**M0Z8X2, Uncharacterized protein, Hordeum vulgare**

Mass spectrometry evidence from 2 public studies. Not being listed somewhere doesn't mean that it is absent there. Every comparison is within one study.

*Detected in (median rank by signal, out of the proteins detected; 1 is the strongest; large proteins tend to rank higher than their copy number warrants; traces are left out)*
• root | no. 670 of 1900 (1 study)
• root tip | no. 1100 of 3900 (1 study)
• shoot | no. 1000 of 1800 (1 study)

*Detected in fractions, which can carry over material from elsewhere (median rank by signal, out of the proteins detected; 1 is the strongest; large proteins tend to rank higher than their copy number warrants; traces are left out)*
• root tip, chromosome-depleted fraction | no. 1200 of 4200 (1 study)

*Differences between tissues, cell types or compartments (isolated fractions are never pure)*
• shoot vs root, untreated [Hordeum vulgare]: 2.1× lower (n=3)